V-type proton ATPase subunit G 2 (ATP6V1G2) in Homo sapiens [O95670]

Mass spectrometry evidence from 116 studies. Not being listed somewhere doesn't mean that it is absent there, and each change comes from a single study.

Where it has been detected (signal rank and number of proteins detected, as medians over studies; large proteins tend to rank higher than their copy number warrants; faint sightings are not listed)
middle temporal gyrus	no. 130 of 3200 (1 study)
perirhinal cortex	no. 170 of 4900 (1 study)
sensorimotor cortex	no. 150 of 3200 (1 study)
hippocampus	no. 340 of 4100 (4 studies, 240 to 1100)
entorhinal cortex	no. 380 of 4800 (1 study)
amygdala	no. 230 of 1700 (1 study)
CA1 region of hippocampus	no. 480 of 5300 (1 study)
premotor cortex	no. 420 of 3700 (1 study)
temporal cortex	no. 640 of 5300 (1 study)
spinal cord	no. 260 of 820 (1 study)
glioblastoma	no. 780 of 6400 (3 studies, 390 to 4100)
frontal cortex	no. 580 of 3500 (6 studies, 120 to 2200)
neurons	no. 760 of 5800 (1 study)
cerebral cortex	no. 690 of 4600 (6 studies, 340 to 1400)
brain	no. 740 of 4900 (4 studies, 450 to 1800)
prefrontal cortex	no. 440 of 1600 (3 studies, 340 to 700)
subplate	no. 330 of 830 (1 study)
hippocampal graft (Homo sapiens with Mus musculus)	no. 1000 of 7600 (1 study)
double-positive cells	no. 960 of 5800 (1 study)
high-grade glioma	no. 760 of 3500 (2 studies, 490 to 1000)
glioblastoma tumor	no. 760 of 3100 (1 study)
white matter	no. 610 of 2000 (6 studies, 440 to 920)
telencephalic organoids	no. 1100 of 5900 (1 study)
cerebellum	no. 890 of 3700 (5 studies, 91 to 1700)
retina	no. 940 of 4100 (2 studies, 750 to 1100)
NBL-S cells	no. 950 of 3900 (1 study)
striatum	no. 460 of 840 (1 study)
cerebellar white matter	no. 480 of 890 (1 study)
iPSC-derived midbrain dopaminergic neurons	no. 1400 of 6800 (2 studies, 990 to 1800)
cerebellar cortex	no. 580 of 1100 (2 studies, 440 to 720)
brainstem	no. 1100 of 4000 (1 study)
iPSC-derived neurons	no. 1500 of 6800 (4 studies, 400 to 2700)
substantia nigra	no. 1300 of 5000 (2 studies, 490 to 2200)
brain organoids (Homo sapiens with Oropouche virus)	no. 1400 of 5200 (1 study)
neural progenitor cells	no. 1800 of 5700 (1 study)
NLF cells	no. 1400 of 3600 (1 study)
motor cortex	no. 1400 of 3000 (1 study)
HT-29 cells	no. 2500 of 9400 (2 studies, 1100 to 3900)
olfactory bulb	no. 1600 of 3000 (2 studies, 1500 to 1600)
cerebral organoids	no. 2400 of 6500 (4 studies, 780 to 3100)
diffuse intrinsic pontine glioma cells	no. 1500 of 2600 (1 study)
Purkinje cells	no. 1800 of 3400 (1 study)
WaGa cells (Homo sapiens with Merkel cell polyomavirus)	no. 2000 of 4200 (1 study)
cortical organoids	no. 2200 of 4900 (2 studies, 1900 to 2500)
induced neurons	no. 2800 of 7600 (3 studies, 2500 to 2800)
pluripotent stem cell-derived neurons	no. 2100 of 4100 (1 study)
temporal lobe	no. 2200 of 3800 (1 study)
PeTa cells	no. 2300 of 3700 (1 study)
midbrain organoids	no. 3100 of 6300 (1 study)
medulloblastoma	no. 3600 of 7700 (2 studies, 3000 to 4100)
NB1 cells	no. 3700 of 8300 (2 studies, 3000 to 4500)
dentate gyrus	no. 2900 of 4900 (1 study)
anterior lens capsule	no. 3100 of 5500 (1 study)
medulloblastoma tumor	no. 4200 of 8300 (1 study)
SH-SY5Y cells	no. 4200 of 8200 (4 studies, 890 to 5900)
iPSC-derived astrocytes (Homo sapiens with JC polyomavirus)	no. 4100 of 7600 (1 study)
iPSC-derived neural cells	no. 4500 of 8300 (1 study)
Merkel cell carcinoma xenograft tumor (Homo sapiens with Mus musculus)	no. 5200 of 11000 (1 study)
right atrium	no. 3600 of 5200 (1 study)
ovarian tumor	no. 4900 of 8900 (1 study)
JJN-3 cells	no. 5200 of 8400 (1 study)
lung	no. 5800 of 8800 (1 study)

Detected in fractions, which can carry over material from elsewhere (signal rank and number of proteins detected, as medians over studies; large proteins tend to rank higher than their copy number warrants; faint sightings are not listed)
retina, RIPA buffer extract	no. 140 of 4600 (1 study)
brain, extracellular matrix	no. 100 of 1200 (1 study)
white matter, extracellular vesicles	no. 230 of 3500 (1 study)
prefrontal cortex, extracellular vesicles	no. 120 of 820 (1 study)
hippocampus, lysis buffer extract	no. 290 of 4300 (1 study)
hippocampus, extracellular vesicles	no. 140 of 870 (1 study)
hippocampus, RIPA buffer extract	no. 370 of 4200 (1 study)
brain white matter, myelin	no. 420 of 4600 (1 study)
cerebral cortex, synaptosomes	no. 190 of 840 (1 study)
caudate nucleus, extracellular vesicles	no. 190 of 840 (1 study)
frontal cortex, high-speed pellet	no. 290 of 1100 (1 study)
cerebral cortex, insoluble fraction	no. 300 of 1200 (1 study)
neuroblastoma xenograft, plasma membrane	no. 680 of 4400 (1 study)
spinal cord, synaptoneurosomes	no. 1100 of 5500 (1 study)
cerebral cortex, synaptoneurosomes	no. 1100 of 5400 (1 study)
iPSC-derived motor neurons, synaptosomes	no. 910 of 3300 (1 study)
retina, lysis buffer extract	no. 1200 of 4400 (1 study)
NGP cells, plasma membrane	no. 1300 of 5500 (1 study)
angular gyrus, sarkosyl-insoluble fraction	no. 1200 of 4000 (1 study)
SH-SY5Y cells, plasma membrane	no. 1400 of 4600 (1 study)

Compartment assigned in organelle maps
cytosol	iNeurons

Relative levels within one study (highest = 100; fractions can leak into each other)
haematopoietic and lymphoid cancer cell lines 100, bone cancer cell lines 70, autonomic ganglia cancer cell lines 53, pleura cancer cell lines 44, down to endometrium cancer cell lines 26
SK-MEL-3 cells 100, SK-MEL-1 cells 56, G-361 cells 56, SH-4 cells 26, down to A375 cells 9
MOLT-13 cells 100, P12-ICHIKAWA cells 71, MOLT-3 cells 68, PEER cells 64, down to MOLT-16 cells 13
spinal cord 100, subplate 57, cerebellar cortex 46, striatum 41, down to dorsal subventricular zone 26

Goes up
vemurafenib (24 h) vs untreated — human A375 melanoma cells — 2.1-fold (n=3)
14 days of differentiation (PBS) vs undifferentiated — human neural stem cells differentiated in culture for 14 days vs human neural stem cells in culture — 2.8-fold (n=3)
embryoid body differentiation vs undifferentiated stem cells — embryoid bodies differentiated from human H9 embryonic stem cells vs human H9 embryonic stem cells — 1.5-fold (n=3)
doxycycline-induced SPG7 E409Q vs uninduced (DMSO) — human HEK cells with inducible His-tagged SPG7 — 2.2-fold (n=5)
replicative senescent vs proliferative cells — human IMR90 lung fibroblasts — quantified only in Senescent (n=4)
Ngn2-induced neurons (18 days) vs hiPSCs — human hiPSC-derived Ngn2-induced neurons vs human hiPSCs — 25-fold (n=2)
day 1 vs day 0 of neuronal differentiation — H9 human embryonic stem cells differentiating into induced neurons by NGN2 induction — 2.6-fold (n=2)
day 2 vs day 0 of neuronal differentiation — H9 human embryonic stem cells differentiating into induced neurons by NGN2 induction — 6-fold (n=2)
day 4 vs day 0 of neuronal differentiation — H9 human embryonic stem cells differentiating into induced neurons by NGN2 induction — 9.6-fold (n=2)
day 6 vs day 0 of neuronal differentiation — H9 human embryonic stem cells differentiating into induced neurons by NGN2 induction — 9.1-fold (n=2); this study has 3 more such comparisons
day 7 of neuronal induction vs undifferentiated iPSCs — human iPSC-derived cells carrying doxycycline-inducible NGN2, cultured feeder-free — 40-fold (n=3)
day 14 of neuronal induction vs undifferentiated iPSCs — human iPSC-derived cells carrying doxycycline-inducible NGN2, cultured feeder-free — 36-fold (n=3)
day 60 vs day 5 of maturation, cTnC D65A mutant — human iPSC-derived cardiomyocytes — 12-fold (n=3)
day 10 of neuronal differentiation vs undifferentiated iPSCs — human KOLF2.1J iPSCs differentiated into neurons in culture — 1.6-fold (n=5)
day 14 of neuronal differentiation vs undifferentiated iPSCs — human KOLF2.1J iPSCs differentiated into neurons in culture — 2.2-fold (n=5)
day 21 of neuronal differentiation vs undifferentiated iPSCs — human KOLF2.1J iPSCs differentiated into neurons in culture — 3.7-fold (n=5)
day 28 of neuronal differentiation vs undifferentiated iPSCs — human KOLF2.1J iPSCs differentiated into neurons in culture — 3.9-fold (n=5)
differentiation time point 10 vs time point 1 — human iPSC-derived patterned motor neurons — 9.5-fold (n=2)
ALKAL2 with lorlatinib vs ALKAL2 alone, 24 h — human NB1 neuroblastoma cells — 1.3-fold (n=2)
day 120 vs day 40 in hSYN1::dTomato+ neurons — hSYN1::dTomato-positive cells FACS-sorted from telencephalic organoids grown from human H9 dual reporter stem cells — 1.3-fold (n=3)
day 8 vs day 0 of neuronal induction, 2D culture — human ReNcell neural stem cells differentiated into neurons — 2.1-fold (n=2)
differentiated vs undifferentiated, wild type — human SH-SY5Y neuroblastoma cells — 1.6-fold (n=3)
retinoic acid in 10% FBS for 6 days vs undifferentiated — human SH-SY5Y neuroblastoma cells — 2.4-fold (n=3)
retinoic acid in 3% FBS for 6 days vs undifferentiated — human SH-SY5Y neuroblastoma cells — 2.1-fold (n=3)
retinoic acid then retinoic acid plus TPA in 3% FBS for 6 days vs undifferentiated — human SH-SY5Y neuroblastoma cells — 1.9-fold (n=3)
day 60 vs day 40 — intact dorsal forebrain-enriched telencephalic organoids grown from human H9 embryonic stem cells — 1.6-fold (n=3)
day 90 vs day 60 — intact dorsal forebrain-enriched telencephalic organoids grown from human H9 embryonic stem cells — 1.6-fold (n=3)
temozolomide for 6 days vs untreated — human U251 glioblastoma cells under continuous temozolomide treatment — quantified only in Day 6 (n=5)
temozolomide for 10 days vs untreated — human U251 glioblastoma cells under continuous temozolomide treatment — quantified only in Day 10 (n=5)

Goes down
MG132 vs DMSO in cysteine-free medium — human HEK293T cells — 2.8-fold (n=4)
MLN4924 vs DMSO in cysteine-free medium — human HEK293T cells — 2.2-fold (n=4)
day 3 of neuronal differentiation vs undifferentiated iPSCs — human KOLF2.1J iPSCs differentiated into neurons in culture — 1.9-fold (n=5)
fragile X syndrome vs control — neurons differentiated from human pluripotent stem cells — 1.9-fold (n=4)
etoposide-resistant WERI-ETOR vs parental WERI-RB1 — human WERI-RB1 retinoblastoma cells — 3.3-fold (n=5)

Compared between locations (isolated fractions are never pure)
density fraction 7 (mitochondria-enriched EVs) vs fraction 4 (endo-lysosomal-enriched EVs) — extracellular vesicles isolated by density gradient from postmortem brain tissue of individuals with Alzheimer's disease — 2.1-fold lower (n=8)
density fraction 8 vs fraction 1 — extracellular vesicles isolated by density gradient from postmortem brain tissue of individuals with Alzheimer's disease — 4.6-fold lower (n=5)
isolated cerebral vessels vs bulk cortical tissue — cortical brain tissue of healthy adult humans — 6-fold lower (n=4)
neurites vs somata, wild-type ZNF804A — Homo sapiens iPSC-derived cortical neurons — 3.7-fold higher (n=5)
hSYN1::dTomato+ neurons vs SOX2::EGFP+ progenitors at day 40 — Homo sapiens — 2.4-fold higher (n=3)
hSYN1::dTomato+ neurons vs SOX2::EGFP+ progenitors at day 60 — Homo sapiens — 2.9-fold higher (n=3)
hSYN1::dTomato+ neurons vs SOX2::EGFP+ progenitors at day 90 — Homo sapiens — 2.3-fold higher (n=3)
hSYN1::dTomato+ neurons vs SOX2::EGFP+ progenitors at day 120 — Homo sapiens — 2.3-fold higher (n=3)
large EVs vs small EVs, both from non-demented controls — Homo sapiens prefrontal cortex — 8.5-fold lower (n=3, technical repeats)
white matter vs cortex in control brain — laser-microdissected formalin-fixed post-mortem human brain tissue — 2-fold lower (n=3)

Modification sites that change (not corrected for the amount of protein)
S3 phosphorylation (O95670): 10% serum (10 min) vs untreated — human cardiac myocytes (HCM) in culture — 7.3-fold lower (n=4)
S3 phosphorylation (O95670): 10% serum (10 min) vs untreated — human ML-1 cells — 43-fold lower (n=4)